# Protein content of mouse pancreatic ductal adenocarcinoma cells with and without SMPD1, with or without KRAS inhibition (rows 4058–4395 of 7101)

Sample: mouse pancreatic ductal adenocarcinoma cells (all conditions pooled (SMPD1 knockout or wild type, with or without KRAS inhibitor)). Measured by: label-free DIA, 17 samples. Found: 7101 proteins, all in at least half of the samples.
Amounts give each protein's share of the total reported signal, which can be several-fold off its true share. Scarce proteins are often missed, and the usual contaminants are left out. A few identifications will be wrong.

| rank | gene name | amount (ppm) | found in |
| --- | --- | --- | --- |
| 4058 | Pola2 | 13 | 17/17 |
| 4059 | Med19 | 13 | 17/17 |
| 4060 | Bckdha | 13 | 17/17 |
| 4061 | Dicer1 | 13 | 17/17 |
| 4062 | Cep131 | 13 | 17/17 |
| 4063 | Furin | 13 | 17/17 |
| 4064 | Prr3 | 13 | 16/17 |
| 4065 | Nub1 | 13 | 17/17 |
| 4066 | Pcm1 | 13 | 17/17 |
| 4067 | Cfap20 | 13 | 17/17 |
| 4068 | Procr | 13 | 17/17 |
| 4069 | Manbal | 13 | 17/17 |
| 4070 | Tmem160 | 13 | 17/17 |
| 4071 | Fmn1 | 13 | 17/17 |
| 4072 | Ralgapb | 13 | 17/17 |
| 4073 | Cox20 | 13 | 17/17 |
| 4074 | Nle1 | 13 | 17/17 |
| 4075 | Rybp | 13 | 17/17 |
| 4076 | Elp3 | 12 | 17/17 |
| 4077 | Ndufaf3 | 12 | 17/17 |
| 4078 | Fam114a2 | 12 | 17/17 |
| 4079 | Mdp1 | 12 | 17/17 |
| 4080 | Ccn2 | 12 | 17/17 |
| 4081 | Utp20 | 12 | 17/17 |
| 4082 | Csnk1g2 | 12 | 17/17 |
| 4083 | Stat3 | 12 | 17/17 |
| 4084 | Nob1 | 12 | 17/17 |
| 4085 | Fam83h | 12 | 17/17 |
| 4086 | Usp16 | 12 | 17/17 |
| 4087 | Ipo11 | 12 | 17/17 |
| 4088 | Pkp2 | 12 | 17/17 |
| 4089 | Acy3 | 12 | 17/17 |
| 4090 | Dcp1a | 12 | 17/17 |
| 4091 | Wdr4 | 12 | 17/17 |
| 4092 | Cip2a | 12 | 17/17 |
| 4093 | Rpia | 12 | 17/17 |
| 4094 | Vps39 | 12 | 17/17 |
| 4095 | Tmem63b | 12 | 17/17 |
| 4096 | Ttyh3 | 12 | 17/17 |
| 4097 | Nfyb | 12 | 17/17 |
| 4098 | Xrcc1 | 12 | 17/17 |
| 4099 | Ankmy2 | 12 | 17/17 |
| 4100 | Tmem192 | 12 | 17/17 |
| 4101 | Bmpr2 | 12 | 17/17 |
| 4102 | Slc30a5 | 12 | 17/17 |
| 4103 | Cwc25 | 12 | 17/17 |
| 4104 | Rnf11 | 12 | 17/17 |
| 4105 | Trrap | 12 | 17/17 |
| 4106 | Vps53 | 12 | 17/17 |
| 4107 | Gtf3c1 | 12 | 17/17 |
| 4108 | Mob2 | 12 | 17/17 |
| 4109 | Pla2g15 | 12 | 17/17 |
| 4110 | Cnot4 | 12 | 17/17 |
| 4111 | Zgpat | 12 | 17/17 |
| 4112 | Ctps2 | 12 | 17/17 |
| 4113 | Galnt7 | 12 | 17/17 |
| 4114 | Khdc4 | 12 | 17/17 |
| 4115 | Sult2b1 | 12 | 17/17 |
| 4116 | Dph5 | 12 | 17/17 |
| 4117 | Rps6ka4 | 12 | 17/17 |
| 4118 | Nagk | 12 | 17/17 |
| 4119 | Mepce | 12 | 17/17 |
| 4120 | Pgpep1 | 12 | 17/17 |
| 4121 | Fdft1 | 12 | 17/17 |
| 4122 | Atp9b | 12 | 17/17 |
| 4123 | Taf8 | 12 | 17/17 |
| 4124 | Yaf2 | 12 | 17/17 |
| 4125 | Map2k6 | 12 | 17/17 |
| 4126 | Rprd1a | 12 | 17/17 |
| 4127 | Fastkd5 | 12 | 17/17 |
| 4128 | Slc4a2 | 12 | 17/17 |
| 4129 | Rabac1 | 12 | 17/17 |
| 4130 | Slc7a6os | 12 | 17/17 |
| 4131 | Nelfb | 12 | 17/17 |
| 4132 | Ppp1r12c | 12 | 17/17 |
| 4133 | Nck2 | 12 | 17/17 |
| 4134 | Mapkapk2 | 12 | 17/17 |
| 4135 | Mgat1 | 12 | 17/17 |
| 4136 | Mettl13 | 12 | 17/17 |
| 4137 | Map4k5 | 12 | 17/17 |
| 4138 | Q80X32 | 12 | 17/17 |
| 4139 | Ssbp3 | 12 | 17/17 |
| 4140 | Nfix | 12 | 17/17 |
| 4141 | COA4 | 12 | 17/17 |
| 4142 | Ppip5k2 | 12 | 17/17 |
| 4143 | Mrpl10 | 12 | 17/17 |
| 4144 | Mccc2 | 12 | 17/17 |
| 4145 | Irak4 | 12 | 17/17 |
| 4146 | Ankrd46 | 12 | 17/17 |
| 4147 | Rpp38 | 12 | 17/17 |
| 4148 | Mzt2 | 12 | 17/17 |
| 4149 | Pip4k2b | 12 | 17/17 |
| 4150 | Tbc1d5 | 12 | 17/17 |
| 4151 | Trappc1 | 12 | 17/17 |
| 4152 | Bnip3 | 12 | 16/17 |
| 4153 | Apbb2 | 12 | 17/17 |
| 4154 | Slc25a22 | 12 | 17/17 |
| 4155 | Dennd5b | 12 | 17/17 |
| 4156 | Tyw1 | 12 | 17/17 |
| 4157 | Pafah2 | 12 | 17/17 |
| 4158 | Heatr5a | 12 | 17/17 |
| 4159 | Maff | 12 | 17/17 |
| 4160 | Mapk8ip3 | 12 | 17/17 |
| 4161 | Lrp8 | 12 | 17/17 |
| 4162 | Itgb5 | 12 | 17/17 |
| 4163 | Acot2 | 12 | 17/17 |
| 4164 | Phrf1 | 12 | 17/17 |
| 4165 | Lman2l | 12 | 17/17 |
| 4166 | Hacd2 | 12 | 17/17 |
| 4167 | Pold4 | 12 | 17/17 |
| 4168 | Grb14 | 12 | 12/17 |
| 4169 | Dimt1 | 12 | 17/17 |
| 4170 | Ptpn13 | 12 | 17/17 |
| 4171 | Cdc16 | 12 | 17/17 |
| 4172 | Tor1b | 12 | 17/17 |
| 4173 | Fgfr1op2 | 12 | 17/17 |
| 4174 | Dennd10 | 12 | 17/17 |
| 4175 | Pdk3 | 12 | 17/17 |
| 4176 | Nabp2 | 12 | 17/17 |
| 4177 | Yif1b | 12 | 17/17 |
| 4178 | Osbpl8 | 12 | 17/17 |
| 4179 | Ufsp2 | 12 | 17/17 |
| 4180 | Abca3 | 12 | 17/17 |
| 4181 | Keap1 | 12 | 17/17 |
| 4182 | Uba5 | 12 | 17/17 |
| 4183 | Adat2 | 12 | 17/17 |
| 4184 | Vrk3 | 12 | 17/17 |
| 4185 | Ccnt1 | 12 | 17/17 |
| 4186 | Ints9 | 12 | 17/17 |
| 4187 | Plekhf1 | 12 | 17/17 |
| 4188 | Fam76b | 12 | 17/17 |
| 4189 | Usf1 | 12 | 17/17 |
| 4190 | H2-D1 | 12 | 17/17 |
| 4191 | Gtf3c4 | 12 | 17/17 |
| 4192 | Zfp444 | 12 | 17/17 |
| 4193 | Dars2 | 12 | 17/17 |
| 4194 | Med22 | 12 | 17/17 |
| 4195 | Psmg4 | 12 | 17/17 |
| 4196 | Kpna1 | 12 | 17/17 |
| 4197 | Aida | 12 | 17/17 |
| 4198 | Spout1 | 12 | 17/17 |
| 4199 | Vps33a | 12 | 17/17 |
| 4200 | Ccnd1 | 12 | 17/17 |
| 4201 | Commd4 | 12 | 17/17 |
| 4202 | Pax2 | 12 | 17/17 |
| 4203 | Clasrp | 12 | 17/17 |
| 4204 | Stk38 | 12 | 17/17 |
| 4205 | Ubr2 | 12 | 17/17 |
| 4206 | Rabepk | 12 | 17/17 |
| 4207 | Pla2g12a | 11 | 17/17 |
| 4208 | Rnf113a2 | 11 | 17/17 |
| 4209 | Plekha7 | 11 | 17/17 |
| 4210 | Ppp2r5c | 11 | 17/17 |
| 4211 | Thoc2 | 11 | 17/17 |
| 4212 | Rab6b | 11 | 17/17 |
| 4213 | Ercc2 | 11 | 17/17 |
| 4214 | Map3k2 | 11 | 17/17 |
| 4215 | Crb3 | 11 | 17/17 |
| 4216 | Znhit2 | 11 | 17/17 |
| 4217 | Xpnpep3 | 11 | 17/17 |
| 4218 | Parl | 11 | 16/17 |
| 4219 | Wac | 11 | 17/17 |
| 4220 | Eif4e2 | 11 | 17/17 |
| 4221 | Rpp40 | 11 | 17/17 |
| 4222 | Timm29 | 11 | 17/17 |
| 4223 | Vps35l | 11 | 17/17 |
| 4224 | Rilpl2 | 11 | 17/17 |
| 4225 | Mtmr2 | 11 | 17/17 |
| 4226 | Fam234b | 11 | 17/17 |
| 4227 | Vps52 | 11 | 17/17 |
| 4228 | Vps4a | 11 | 17/17 |
| 4229 | Adissp | 11 | 17/17 |
| 4230 | Ei24 | 11 | 17/17 |
| 4231 | Fhod1 | 11 | 17/17 |
| 4232 | Fgd3 | 11 | 17/17 |
| 4233 | Ufl1 | 11 | 17/17 |
| 4234 | Gstz1 | 11 | 17/17 |
| 4235 | Slc7a6 | 11 | 17/17 |
| 4236 | Znrf2 | 11 | 17/17 |
| 4237 | Borcs7 | 11 | 17/17 |
| 4238 | Lurap1l | 11 | 17/17 |
| 4239 | Pde12 | 11 | 17/17 |
| 4240 | Tmt1b | 11 | 17/17 |
| 4241 | Dlg3 | 11 | 17/17 |
| 4242 | Agpat1 | 11 | 17/17 |
| 4243 | Gorab | 11 | 17/17 |
| 4244 | Scel | 11 | 17/17 |
| 4245 | Dbr1 | 11 | 16/17 |
| 4246 | Stx3 | 11 | 17/17 |
| 4247 | Kntc1 | 11 | 17/17 |
| 4248 | Crnkl1 | 11 | 17/17 |
| 4249 | Lamb3 | 11 | 17/17 |
| 4250 | Cbr3 | 11 | 17/17 |
| 4251 | Pdpk1 | 11 | 17/17 |
| 4252 | Heatr6 | 11 | 17/17 |
| 4253 | Ubr3 | 11 | 17/17 |
| 4254 | Smpd4 | 11 | 17/17 |
| 4255 | Shoc2 | 11 | 17/17 |
| 4256 | Nbeal1 | 11 | 17/17 |
| 4257 | Fcgrt | 11 | 17/17 |
| 4258 | Lmf1 | 11 | 17/17 |
| 4259 | Gmppb | 11 | 17/17 |
| 4260 | Rsrc2 | 11 | 17/17 |
| 4261 | Ptp4a1 | 11 | 17/17 |
| 4262 | Lage3 | 11 | 17/17 |
| 4263 | Pomp | 11 | 17/17 |
| 4264 | Rhot2 | 11 | 17/17 |
| 4265 | Phf2 | 11 | 17/17 |
| 4266 | Arrdc1 | 11 | 17/17 |
| 4267 | Iba57 | 11 | 17/17 |
| 4268 | Trim32 | 11 | 17/17 |
| 4269 | Kif4 | 11 | 17/17 |
| 4270 | Bcr | 11 | 17/17 |
| 4271 | Dhx37 | 11 | 17/17 |
| 4272 | Gys1 | 11 | 17/17 |
| 4273 | Minpp1 | 11 | 17/17 |
| 4274 | Impa2 | 11 | 17/17 |
| 4275 | Ercc6l | 11 | 17/17 |
| 4276 | Smim20 | 11 | 17/17 |
| 4277 | Desi1 | 11 | 16/17 |
| 4278 | Acyp2 | 11 | 17/17 |
| 4279 | Rnf25 | 11 | 17/17 |
| 4280 | Taf12 | 11 | 17/17 |
| 4281 | Spryd4 | 11 | 17/17 |
| 4282 | Ccdc90b | 11 | 17/17 |
| 4283 | Get1 | 11 | 17/17 |
| 4284 | Retreg2 | 11 | 17/17 |
| 4285 | Bicd2 | 11 | 17/17 |
| 4286 | Gmeb2 | 11 | 17/17 |
| 4287 | Hspb1 | 11 | 16/17 |
| 4288 | Qsox2 | 11 | 16/17 |
| 4289 | Ep300 | 11 | 17/17 |
| 4290 | Eogt | 11 | 17/17 |
| 4291 | Papola | 11 | 17/17 |
| 4292 | Mzt1 | 11 | 17/17 |
| 4293 | Cdk7 | 11 | 17/17 |
| 4294 | Hsdl2 | 11 | 17/17 |
| 4295 | Tpk1 | 11 | 17/17 |
| 4296 | Lancl1 | 11 | 17/17 |
| 4297 | Bicc1 | 11 | 17/17 |
| 4298 | Xylb | 11 | 17/17 |
| 4299 | Hirip3 | 11 | 17/17 |
| 4300 | Ncaph2 | 11 | 17/17 |
| 4301 | Mpzl1 | 11 | 17/17 |
| 4302 | Ap3s1 | 11 | 17/17 |
| 4303 | Gm15128 | 11 | 12/17 |
| 4304 | Agpat4 | 11 | 17/17 |
| 4305 | Mlkl | 11 | 17/17 |
| 4306 | Smurf2 | 11 | 16/17 |
| 4307 | Pagr1a | 11 | 17/17 |
| 4308 | Dbn1 | 11 | 17/17 |
| 4309 | Nfkbib | 11 | 16/17 |
| 4310 | Traf4 | 11 | 17/17 |
| 4311 | Tor1a | 11 | 17/17 |
| 4312 | Med9 | 11 | 17/17 |
| 4313 | Fndc3a | 11 | 17/17 |
| 4314 | Efnb1 | 11 | 17/17 |
| 4315 | Hells | 11 | 17/17 |
| 4316 | Atg7 | 11 | 17/17 |
| 4317 | Mtfr1 | 11 | 17/17 |
| 4318 | Setd2 | 11 | 17/17 |
| 4319 | Pmepa1 | 11 | 17/17 |
| 4320 | Dsn1 | 11 | 17/17 |
| 4321 | Echdc1 | 11 | 17/17 |
| 4322 | Utp11 | 11 | 17/17 |
| 4323 | Scaf1 | 11 | 17/17 |
| 4324 | Scoc | 11 | 17/17 |
| 4325 | Tmcc1 | 11 | 17/17 |
| 4326 | Arln | 11 | 17/17 |
| 4327 | Cwf19l1 | 11 | 17/17 |
| 4328 | Klhdc4 | 11 | 17/17 |
| 4329 | Pitpnm1 | 11 | 17/17 |
| 4330 | Glmn | 11 | 17/17 |
| 4331 | Malsu1 | 11 | 17/17 |
| 4332 | P3h1 | 11 | 17/17 |
| 4333 | Ddx10 | 11 | 17/17 |
| 4334 | Mtnd1 | 11 | 17/17 |
| 4335 | Snx16 | 11 | 17/17 |
| 4336 | Skic2 | 11 | 17/17 |
| 4337 | Tipin | 11 | 17/17 |
| 4338 | Nol8 | 11 | 17/17 |
| 4339 | Itga5 | 11 | 17/17 |
| 4340 | Gmpr2 | 11 | 17/17 |
| 4341 | Ube3c | 11 | 17/17 |
| 4342 | Flad1 | 11 | 17/17 |
| 4343 | Kctd10 | 11 | 17/17 |
| 4344 | Tcirg1 | 11 | 17/17 |
| 4345 | Exoc4 | 11 | 17/17 |
| 4346 | Entpd5 | 11 | 13/17 |
| 4347 | Mms19 | 11 | 17/17 |
| 4348 | Eml3 | 11 | 17/17 |
| 4349 | Lrrc8e | 11 | 17/17 |
| 4350 | Tatdn1 | 11 | 17/17 |
| 4351 | Slc39a6 | 11 | 17/17 |
| 4352 | Arid5b | 11 | 17/17 |
| 4353 | Jak1 | 11 | 17/17 |
| 4354 | Ntan1 | 11 | 17/17 |
| 4355 | Zdhhc5 | 11 | 17/17 |
| 4356 | St3gal4 | 11 | 17/17 |
| 4357 | Adgrl3 | 11 | 17/17 |
| 4358 | Gtpbp10 | 11 | 17/17 |
| 4359 | Knstrn | 11 | 17/17 |
| 4360 | Mpdu1 | 11 | 17/17 |
| 4361 | Wdr55 | 11 | 17/17 |
| 4362 | Nubpl | 11 | 17/17 |
| 4363 | Usp48 | 11 | 16/17 |
| 4364 | Tapt1 | 11 | 17/17 |
| 4365 | Rai1 | 11 | 17/17 |
| 4366 | Ankrd50 | 10 | 17/17 |
| 4367 | Trappc9 | 10 | 17/17 |
| 4368 | Rps6kb2 | 10 | 16/17 |
| 4369 | Fkbp7 | 10 | 17/17 |
| 4370 | Usp19 | 10 | 17/17 |
| 4371 | Erlec1 | 10 | 17/17 |
| 4372 | Sphk1 | 10 | 17/17 |
| 4373 | Ctdp1 | 10 | 17/17 |
| 4374 | Ppcs | 10 | 17/17 |
| 4375 | Bptf | 10 | 17/17 |
| 4376 | Mug2 | 10 | 17/17 |
| 4377 | Pkn1 | 10 | 17/17 |
| 4378 | Mcee | 10 | 14/17 |
| 4379 | Dnajc1 | 10 | 17/17 |
| 4380 | Marveld1 | 10 | 17/17 |
| 4381 | Sun1 | 10 | 17/17 |
| 4382 | Ints10 | 10 | 17/17 |
| 4383 | Cdk6 | 10 | 17/17 |
| 4384 | Hdac6 | 10 | 17/17 |
| 4385 | Tmtc3 | 10 | 17/17 |
| 4386 | Med27 | 10 | 16/17 |
| 4387 | Phf23 | 10 | 17/17 |
| 4388 | Ascc1 | 10 | 17/17 |
| 4389 | Lig3 | 10 | 17/17 |
| 4390 | Rab11fip5 | 10 | 17/17 |
| 4391 | Dixdc1 | 10 | 16/17 |
| 4392 | Ess2 | 10 | 17/17 |
| 4393 | Dvl2 | 10 | 17/17 |
| 4394 | Mcc | 10 | 17/17 |
| 4395 | Man1a2 | 10 | 17/17 |